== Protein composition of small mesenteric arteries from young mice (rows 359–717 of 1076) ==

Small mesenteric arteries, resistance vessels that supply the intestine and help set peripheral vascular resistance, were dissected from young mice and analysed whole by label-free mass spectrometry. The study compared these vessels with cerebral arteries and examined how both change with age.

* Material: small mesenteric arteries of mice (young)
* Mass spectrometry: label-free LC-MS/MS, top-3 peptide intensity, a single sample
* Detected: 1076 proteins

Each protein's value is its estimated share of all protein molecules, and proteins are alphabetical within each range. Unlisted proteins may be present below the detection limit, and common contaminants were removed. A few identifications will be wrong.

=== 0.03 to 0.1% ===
symbol	accession	protein
Abcb1a	P21447	ATP-dependent translocase ABCB1
Abhd14b	Q8VCR7	Putative protein-lysine deacylase ABHD14B
Abracl	Q4KML4	Costars family protein ABRACL
Acaa2	Q8BWT1	3-ketoacyl-CoA thiolase, mitochondrial
Ace	P09470	Angiotensin-converting enzyme
Acly	Q91V92	ATP-citrate synthase
Adh1	P00329	Alcohol dehydrogenase 1
Adk	P55264	Adenosine kinase
Ahcy	P50247	Adenosylhomocysteinase
Ak3	Q9WTP7	GTP:AMP phosphotransferase AK3, mitochondrial
Akr1a1	Q9JII6	Aldo-keto reductase family 1 member A1
Aldh4a1	Q8CHT0	Delta-1-pyrroline-5-carboxylate dehydrogenase, mitochondrial
Aldh6a1	Q9EQ20	Methylmalonate-semialdehyde/malonate-semialdehyde dehydrogenase [acylating], mitochondrial
Aldh9a1	Q9JLJ2	4-trimethylaminobutyraldehyde dehydrogenase
Ank1	Q02357	Ankyrin-1
Ap1b1	O35643	AP-1 complex subunit beta-1
Ap2a2	P17427	AP-2 complex subunit alpha-2
Ap2b1	Q9DBG3	AP-2 complex subunit beta
Apoa4	P06728	Apolipoprotein A-IV
Atic	Q9CWJ9	Bifunctional purine biosynthesis protein ATIC
Atox1	O08997	Copper transport protein ATOX1
Atp1b3	P97370	Sodium/potassium-transporting ATPase subunit beta-3
Atp2b4	Q6Q477	Plasma membrane calcium-transporting ATPase 4
Atp5pb	Q9CQQ7	ATP synthase peripheral stalk subunit b, mitochondrial
Blvrb	Q923D2	Flavin reductase (NADPH)
Bpgm	P15327	Bisphosphoglycerate mutase
C4b	P01029	Complement C4-B
Calr	P14211	Calreticulin
Camk2g	Q923T9	Calcium/calmodulin-dependent protein kinase type II subunit gamma
Cap2	Q9CYT6	Adenylyl cyclase-associated protein 2
Capg	P24452	Macrophage-capping protein
Capns1	O88456	Calpain small subunit 1
Capzb	P47757	F-actin-capping protein subunit beta
Cat	P24270	Catalase
Cct2	P80314	T-complex protein 1 subunit beta
Cct3	P80318	T-complex protein 1 subunit gamma
Cct4	P80315	T-complex protein 1 subunit delta
Cct5	P80316	T-complex protein 1 subunit epsilon
Cct6a	P80317	T-complex protein 1 subunit zeta
Cd47	Q61735	Leukocyte surface antigen CD47
Ces1c	P23953	Carboxylesterase 1C
Cfl2	P45591	Cofilin-2
Clu	Q06890	Clusterin
Col15a1	O35206	Collagen alpha-1(XV) chain
Comt	O88587	Catechol O-methyltransferase
Cox5a	P12787	Cytochrome c oxidase subunit 5A, mitochondrial
Cpt1a	P97742	Carnitine O-palmitoyltransferase 1, liver isoform
Cspg4	Q8VHY0	Chondroitin sulfate proteoglycan 4
Ctsb	P10605	Cathepsin B
Ctsd	P18242	Cathepsin D
Dag1	Q62165	Dystroglycan 1
Dctn1	O08788	Dynactin subunit 1
Ddt	O35215	D-dopachrome decarboxylase
Dld	O08749	Dihydrolipoyl dehydrogenase, mitochondrial
Dnajb4	Q9D832	DnaJ homolog subfamily B member 4
Dnm1l	Q8K1M6	Dynamin-1-like protein
Dtna	Q9D2N4	Dystrobrevin alpha
Dynlrb1	P62627	Dynein light chain roadblock-type 1
Echs1	Q8BH95	Enoyl-CoA hydratase, mitochondrial
Eea1	Q8BL66	Early endosome antigen 1
Eef1g	Q9D8N0	Elongation factor 1-gamma
Efhd2	Q9D8Y0	EF-hand domain-containing protein D2
Endod1	Q8C522	Endonuclease domain-containing 1 protein
Ephx1	Q9D379	Epoxide hydrolase 1
Esd	Q9R0P3	S-formylglutathione hydrolase
Esyt2	Q3TZZ7	Extended synaptotagmin-2
Ewsr1	Q61545	RNA-binding protein EWS
Fblim1	Q71FD7	Filamin-binding LIM protein 1
Fis1	Q9CQ92	Mitochondrial fission 1 protein
Fkbp1a	P26883	Peptidyl-prolyl cis-trans isomerase FKBP1A
Flnb	Q80X90	Filamin-B
Flnc	Q8VHX6	Filamin-C
Flot1	O08917	Flotillin-1
Flot2	Q60634	Flotillin-2
Ganab	Q8BHN3	Neutral alpha-glucosidase AB
Gbp2	Q9Z0E6	Guanylate-binding protein 2
Gdi1	P50396	Rab GDP dissociation inhibitor alpha
Glo1	Q9CPU0	Lactoylglutathione lyase
Gnaq	P21279	Guanine nucleotide-binding protein G(q) subunit alpha
Gnb2	P62880	Guanine nucleotide-binding protein G(I)/G(S)/G(T) subunit beta-2
Got1	P05201	Aspartate aminotransferase, cytoplasmic
Gpd2	Q64521	Glycerol-3-phosphate dehydrogenase, mitochondrial
Grn	P28798	Progranulin
Gstt1	Q64471	Glutathione S-transferase theta-1
Gucy1b1	O54865	Guanylate cyclase soluble subunit beta-1
Hadhb	Q99JY0	Trifunctional enzyme subunit beta, mitochondrial
Hdlbp	Q8VDJ3	Vigilin
Hibadh	Q99L13	3-hydroxyisobutyrate dehydrogenase, mitochondrial
Hint1	P70349	Adenosine 5'-monophosphoramidase HINT1
Hip1	Q8VD75	Huntingtin-interacting protein 1
Hnrnpa1	P49312	Heterogeneous nuclear ribonucleoprotein A1
Hnrnpa3	Q8BG05	Heterogeneous nuclear ribonucleoprotein A3
Hnrnpd	Q60668	Heterogeneous nuclear ribonucleoprotein D0
Hnrnpm	Q9D0E1	Heterogeneous nuclear ribonucleoprotein M
Hnrnpu	Q8VEK3	Heterogeneous nuclear ribonucleoprotein U
Hp1bp3	Q3TEA8	Heterochromatin protein 1-binding protein 3
Hsd17b11	Q9EQ06	Estradiol 17-beta-dehydrogenase 11
Hspa2	P17156	Heat shock-related 70 kDa protein 2
Hspa4	Q61316	Heat shock 70 kDa protein 4
Hyou1	Q9JKR6	Hypoxia up-regulated protein 1
Idh1	O88844	Isocitrate dehydrogenase [NADP] cytoplasmic
Ipo5	Q8BKC5	Importin-5
Isoc2a	P85094	Isochorismatase domain-containing protein 2A
Itga5	P11688	Integrin alpha-5
Itga7	Q61738	Integrin alpha-7
Itpr1	P11881	Inositol 1,4,5-trisphosphate-gated calcium channel ITPR1
Lims1	Q99JW4	LIM and senescent cell antigen-like-containing domain protein 1
Lmnb1	P14733	Lamin-B1
Lnpep	Q8C129	Leucyl-cystinyl aminopeptidase
Lta4h	P24527	Leukotriene A-4 hydrolase
Macroh2a1	Q9QZQ8	Core histone macro-H2A.1
Map1b	P14873	Microtubule-associated protein 1B
Mbp	P04370	Myelin basic protein
Mtap	Q9CQ65	S-methyl-5'-thioadenosine phosphorylase
Mtch2	Q791V5	Mitochondrial carrier homolog 2
Mtpn	P62774	Myotrophin
Mustn1	Q99JI1	Musculoskeletal embryonic nuclear protein 1
Mvp	Q9EQK5	Major vault protein
Myadm	O35682	Myeloid-associated differentiation marker
Myof	Q69ZN7	Myoferlin
Ndrg1	Q62433	Protein NDRG1
Ndrg2	Q9QYG0	Protein NDRG2
Ndufb10	Q9DCS9	NADH dehydrogenase [ubiquinone] 1 beta subcomplex subunit 10
Ndufs1	Q91VD9	NADH-ubiquinone oxidoreductase 75 kDa subunit, mitochondrial
Nedd4	P46935	E3 ubiquitin-protein ligase NEDD4
Nid2	O88322	Nidogen-2
Nme1	P15532	Nucleoside diphosphate kinase A
Npm1	Q61937	Nucleophosmin
Nrip2	Q9JHR9	Nuclear receptor-interacting protein 2
Nsfl1c	Q9CZ44	NSFL1 cofactor p47
Oxct1	Q9D0K2	Succinyl-CoA:3-ketoacid coenzyme A transferase 1, mitochondrial
P2rx1	P51576	P2X purinoceptor 1
Pabpc1	P29341	Polyadenylate-binding protein 1
Pdcd6	P12815	Programmed cell death protein 6
Pdcd6ip	Q9WU78	Programmed cell death 6-interacting protein
Pdha1	P35486	Pyruvate dehydrogenase E1 component subunit alpha, somatic form, mitochondrial
Pdlim5	Q8CI51	PDZ and LIM domain protein 5
Pdxk	Q8K183	Pyridoxal kinase
Pea15	Q62048	Astrocytic phosphoprotein PEA-15
Pfkm	P47857	ATP-dependent 6-phosphofructokinase, muscle type
Pgls	Q9CQ60	6-phosphogluconolactonase
Pgm1	Q9D0F9	Phosphoglucomutase-1
Pi15	Q8BS03	Peptidase inhibitor 15
Pitpna	P53810	Phosphatidylinositol transfer protein alpha isoform
Plin4	O88492	Perilipin-4
Pnp	P23492	Purine nucleoside phosphorylase
Poglut1	Q8BYB9	Protein O-glucosyltransferase 1
Pon3	Q62087	Serum paraoxonase/lactonase 3
Ppib	P24369	Peptidyl-prolyl cis-trans isomerase B
Ppp1r7	Q3UM45	Protein phosphatase 1 regulatory subunit 7
Prdx4	O08807	Peroxiredoxin-4
Prkg1	P0C605	cGMP-dependent protein kinase 1
Psma6	Q9QUM9	Proteasome subunit alpha type-6
Psma7	Q9Z2U0	Proteasome subunit alpha type-7
Psmb1	O09061	Proteasome subunit beta type-1
Psmb3	Q9R1P1	Proteasome subunit beta type-3
Psme1	P97371	Proteasome activator complex subunit 1
Psme2	P97372	Proteasome activator complex subunit 2
Ptbp1	P17225	Polypyrimidine tract-binding protein 1
Ptges3	Q9R0Q7	Prostaglandin E synthase 3
Rab10	P61027	Ras-related protein Rab-10
Rab14	Q91V41	Ras-related protein Rab-14
Rab21	P35282	Ras-related protein Rab-21
Rab7a	P51150	Ras-related protein Rab-7a
Rack1	P68040	Small ribosomal subunit protein RACK1
Rbbp9	O88851	Serine hydrolase RBBP9
Rock1	P70335	Rho-associated protein kinase 1
Rpl15	Q9CZM2	Large ribosomal subunit protein eL15
Rpl17	Q9CPR4	Large ribosomal subunit protein uL22
Rpl23	P62830	Large ribosomal subunit protein uL14
Rpl30	P62889	Large ribosomal subunit protein eL30
Rpl4	Q9D8E6	Large ribosomal subunit protein uL4
Rpl6	P47911	Large ribosomal subunit protein eL6
Rpl7a	P12970	Large ribosomal subunit protein eL8
Rpl9	P51410	Large ribosomal subunit protein uL6
Rplp0	P14869	Large ribosomal subunit protein uL10
Rplp2	P99027	Large ribosomal subunit protein P2
Rps20	P60867	Small ribosomal subunit protein uS10
Rps27	Q6ZWU9	Small ribosomal subunit protein eS27
Rps3a	P97351	Small ribosomal subunit protein eS1
Rps4x	P62702	Small ribosomal subunit protein eS4
Rps7	P62082	Small ribosomal subunit protein eS7
Rps8	P62242	Small ribosomal subunit protein eS8
Rpsa	P14206	Small ribosomal subunit protein uS2
Rrbp1	Q99PL5	Ribosome-binding protein 1
S100a10	P08207	Protein S100-A10
Sacm1l	Q9EP69	Phosphatidylinositol-3-phosphatase SAC1
Sdhb	Q9CQA3	Succinate dehydrogenase [ubiquinone] iron-sulfur subunit, mitochondrial
Selenbp1	P17563	Methanethiol oxidase
Sfpq	Q8VIJ6	Splicing factor, proline- and glutamine-rich
Slc25a12	Q8BH59	Electrogenic aspartate/glutamate antiporter SLC25A12, mitochondrial
Slc25a24	Q8BMD8	Mitochondrial adenyl nucleotide antiporter SLC25A24
Sod2	P09671	Superoxide dismutase [Mn], mitochondrial
Ssb	P32067	Lupus La protein homolog
St13	Q99L47	Hsc70-interacting protein
Sucla2	Q9Z2I9	Succinate--CoA ligase [ADP-forming] subunit beta, mitochondrial
Suclg1	Q9WUM5	Succinate--CoA ligase [ADP/GDP-forming] subunit alpha, mitochondrial
Suclg2	Q9Z2I8	Succinate--CoA ligase [GDP-forming] subunit beta, mitochondrial
Synpo	Q8CC35	Synaptopodin
Thbs1	P35441	Thrombospondin-1
Tln2	Q71LX4	Talin-2
Tmed10	Q9D1D4	Transmembrane emp24 domain-containing protein 10
Tor1aip1	Q921T2	Torsin-1A-interacting protein 1
Tpd52l2	Q9CYZ2	Tumor protein D54
Tubb2a	Q7TMM9	Tubulin beta-2A chain
Tufm	Q8BFR5	Elongation factor Tu, mitochondrial
Txndc5	Q91W90	Thioredoxin domain-containing protein 5
Uggt1	Q6P5E4	UDP-glucose:glycoprotein glucosyltransferase 1
Ugp2	Q91ZJ5	UTP--glucose-1-phosphate uridylyltransferase
Uqcrb	Q9D855	Cytochrome b-c1 complex subunit 7
Uqcrfs1	Q9CR68	Cytochrome b-c1 complex subunit Rieske, mitochondrial
Usp5	P56399	Ubiquitin carboxyl-terminal hydrolase 5
Vcam1	P29533	Vascular cell adhesion protein 1
Vps35	Q9EQH3	Vacuolar protein sorting-associated protein 35
Vtn	P29788	Vitronectin
Vwa5a	Q99KC8	von Willebrand factor A domain-containing protein 5A

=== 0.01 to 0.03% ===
gene	accession	protein
Abat	P61922	4-aminobutyrate aminotransferase, mitochondrial
Acadvl	P50544	Very long-chain specific acyl-CoA dehydrogenase, mitochondrial
Acot2	Q9QYR9	Acyl-coenzyme A thioesterase 2, mitochondrial
Acot9	Q9R0X4	Acyl-coenzyme A thioesterase 9, mitochondrial
Actbl2	Q8BFZ3	Beta-actin-like protein 2
Add1	Q9QYC0	Alpha-adducin
Adh5	P28474	Alcohol dehydrogenase class-3
Akap12	Q9WTQ5	A-kinase anchor protein 12
Aldh3a2	P47740	Aldehyde dehydrogenase family 3 member A2
Aldh7a1	Q9DBF1	Alpha-aminoadipic semialdehyde dehydrogenase
Apoc3	P33622	Apolipoprotein C-III
Apoe	P08226	Apolipoprotein E
Atp5me	Q06185	ATP synthase F(0) complex subunit e, mitochondrial
Atp6v1a	P50516	V-type proton ATPase catalytic subunit A
Blvra	Q9CY64	Biliverdin reductase A
Bpnt1	Q9Z0S1	3'(2'),5'-bisphosphate nucleotidase 1
C1qbp	O35658	Complement component 1 Q subcomponent-binding protein, mitochondrial
Cab39	Q06138	Calcium-binding protein 39
Cacna2d1	O08532	Voltage-dependent calcium channel subunit alpha-2/delta-1
Capn1	O35350	Calpain-1 catalytic subunit
Cbr1	P48758	Carbonyl reductase [NADPH] 1
Cd151	O35566	CD151 antigen
Cd9	P40240	CD9 antigen
Chmp4b	Q9D8B3	Charged multivesicular body protein 4b
Cmpk1	Q9DBP5	UMP-CMP kinase
Cndp2	Q9D1A2	Cytosolic non-specific dipeptidase
Cnn3	Q9DAW9	Calponin-3
Col5a1	O88207	Collagen alpha-1(V) chain
Copg1	Q9QZE5	Coatomer subunit gamma-1
Cox4i1	P19783	Cytochrome c oxidase subunit 4 isoform 1, mitochondrial
Cox6a1	P43024	Cytochrome c oxidase subunit 6A1, mitochondrial
Cpne1	Q8C166	Copine-1
Crk	Q64010	Adapter molecule crk
Csnk2a1	Q60737	Casein kinase II subunit alpha
Ctnna1	P26231	Catenin alpha-1
Cyb5a	P56395	Cytochrome b5
Cycs	P62897	Cytochrome c, somatic
Dbt	P53395	Lipoamide acyltransferase component of branched-chain alpha-keto acid dehydrogenase complex, mitochondrial
Ddost	O54734	Dolichyl-diphosphooligosaccharide--protein glycosyltransferase 48 kDa subunit
Ddx1	Q91VR5	ATP-dependent RNA helicase DDX1
Ddx3x	Q62167	ATP-dependent RNA helicase DDX3X
Dnm2	P39054	Dynamin-2
Dync1li1	Q8R1Q8	Cytoplasmic dynein 1 light intermediate chain 1
Ech1	O35459	Delta(3,5)-Delta(2,4)-dienoyl-CoA isomerase, mitochondrial
Eef1d	P57776	Elongation factor 1-delta
Efemp2	Q9WVJ9	EGF-containing fibulin-like extracellular matrix protein 2
Eif2s1	Q6ZWX6	Eukaryotic translation initiation factor 2 subunit 1
Eif3a	P23116	Eukaryotic translation initiation factor 3 subunit A
Eloc	P83940	Elongin-C
Emd	O08579	Emerin
Eml2	Q7TNG5	Echinoderm microtubule-associated protein-like 2
Epb41l2	O70318	Band 4.1-like protein 2
Erh	P84089	Enhancer of rudimentary homolog
Erp44	Q9D1Q6	Endoplasmic reticulum resident protein 44
Ethe1	Q9DCM0	Persulfide dioxygenase ETHE1, mitochondrial
Fabp4	P04117	Fatty acid-binding protein, adipocyte
Fasn	P19096	Fatty acid synthase
Filip1l	Q6P6L0	Filamin A-interacting protein 1-like
Fmo1	P50285	Flavin-containing monooxygenase 1
Ftl1	P29391	Ferritin light chain 1
Glg1	Q61543	Golgi apparatus protein 1
Grhpr	Q91Z53	Glyoxylate reductase/hydroxypyruvate reductase
Gstt3	Q99L20	Glutathione S-transferase theta-3
Gucy1a1	Q9ERL9	Guanylate cyclase soluble subunit alpha-1
Hebp1	Q9R257	Heme-binding protein 1
Hnrnpa0	Q9CX86	Heterogeneous nuclear ribonucleoprotein A0
Hnrnpab	Q99020	Heterogeneous nuclear ribonucleoprotein A/B
Hnrnpl	Q8R081	Heterogeneous nuclear ribonucleoprotein L
Iars2	Q8BIJ6	Isoleucine--tRNA ligase, mitochondrial
Igfbp7	Q61581	Insulin-like growth factor-binding protein 7
Inmt	P40936	Indolethylamine N-methyltransferase
Itga8	A2ARA8	Integrin alpha-8
Itgav	P43406	Integrin alpha-V
Kif5b	Q61768	Kinesin-1 heavy chain
Lamb1	P02469	Laminin subunit beta-1
Lamp1	P11438	Lysosome-associated membrane glycoprotein 1
Lap3	Q9CPY7	Cytosol aminopeptidase
Lmcd1	Q8VEE1	LIM and cysteine-rich domains protein 1
Mapre2	Q8R001	Microtubule-associated protein RP/EB family member 2
Mmrn2	A6H6E2	Multimerin-2
Myh10	Q61879	Myosin-10
Myl12b	Q3THE2	Myosin regulatory light chain 12B
Naxe	Q8K4Z3	NAD(P)H-hydrate epimerase
Ndufa4	Q62425	Cytochrome c oxidase subunit NDUFA4
Ndufa9	Q9DC69	NADH dehydrogenase [ubiquinone] 1 alpha subcomplex subunit 9, mitochondrial
Ndufs2	Q91WD5	NADH dehydrogenase [ubiquinone] iron-sulfur protein 2, mitochondrial
Nono	Q99K48	Non-POU domain-containing octamer-binding protein
Ostf1	Q62422	Osteoclast-stimulating factor 1
Otub1	Q7TQI3	Ubiquitin thioesterase OTUB1
Pafah1b1	P63005	Platelet-activating factor acetylhydrolase IB subunit beta
Pcbp2	Q61990	Poly(rC)-binding protein 2
Pcca	Q91ZA3	Propionyl-CoA carboxylase alpha chain, mitochondrial
Pccb	Q99MN9	Propionyl-CoA carboxylase beta chain, mitochondrial
Pcmt1	P23506	Protein-L-isoaspartate(D-aspartate) O-methyltransferase
Pdia4	P08003	Protein disulfide-isomerase A4
Phb1	P67778	Prohibitin 1
Phb2	O35129	Prohibitin-2
Picalm	Q7M6Y3	Phosphatidylinositol-binding clathrin assembly protein
Plg	P20918	Plasminogen
Psma1	Q9R1P4	Proteasome subunit alpha type-1
Psma5	Q9Z2U1	Proteasome subunit alpha type-5
Psmd2	Q8VDM4	26S proteasome non-ATPase regulatory subunit 2
Ptms	Q9D0J8	Parathymosin
Ptpn11	P35235	Tyrosine-protein phosphatase non-receptor type 11
Pura	P42669	Transcriptional activator protein Pur-alpha
Rab18	P35293	Ras-related protein Rab-18
Rab1b	Q9D1G1	Ras-related protein Rab-1B
Rbpms	Q9WVB0	RNA-binding protein with multiple splicing
Rcn2	Q8BP92	Reticulocalbin-2
Rcn3	Q8BH97	Reticulocalbin-3
Rpl11	Q9CXW4	Large ribosomal subunit protein uL5
Rpl18	P35980	Large ribosomal subunit protein eL18
Rpl27a	P14115	Large ribosomal subunit protein uL15
Rpl5	P47962	Large ribosomal subunit protein uL18
Rps16	P14131	Small ribosomal subunit protein uS9
Rps17	P63276	Small ribosomal subunit protein eS17
Rps19	Q9CZX8	Small ribosomal subunit protein eS19
Rps2	P25444	Small ribosomal subunit protein uS5
Rps26	P62855	Small ribosomal subunit protein eS26
Rps6	P62754	Small ribosomal subunit protein eS6
Samhd1	Q60710	Deoxynucleoside triphosphate triphosphohydrolase SAMHD1
Sar1a	P36536	Small COPII coat GTPase SAR1A
Sdha	Q8K2B3	Succinate dehydrogenase [ubiquinone] flavoprotein subunit, mitochondrial
Sec23a	Q01405	Protein transport protein Sec23A
Septin9	Q80UG5	Septin-9
Serpina1d	Q00897	Alpha-1-antitrypsin 1-4
Sf3b3	Q921M3	Splicing factor 3B subunit 3
Sgcd	P82347	Delta-sarcoglycan
Snca	O55042	Alpha-synuclein
Snd1	Q78PY7	Staphylococcal nuclease domain-containing protein 1
Sqor	Q9R112	Sulfide:quinone oxidoreductase, mitochondrial
Stom	P54116	Stomatin
Syn2	Q64332	Synapsin-2
Synm	Q70IV5	Synemin
Taldo1	Q93092	Transaldolase
Tardbp	Q921F2	TAR DNA-binding protein 43
Timp3	P39876	Metalloproteinase inhibitor 3
Tmed2	Q9R0Q3	Transmembrane emp24 domain-containing protein 2
Tpm3	P21107	Tropomyosin alpha-3 chain
Twf1	Q91YR1	Twinfilin-1
Ube2d2	P62838	Ubiquitin-conjugating enzyme E2 D2
Ube2d3	P61079	Ubiquitin-conjugating enzyme E2 D3
Ube2l3	P68037	Ubiquitin-conjugating enzyme E2 L3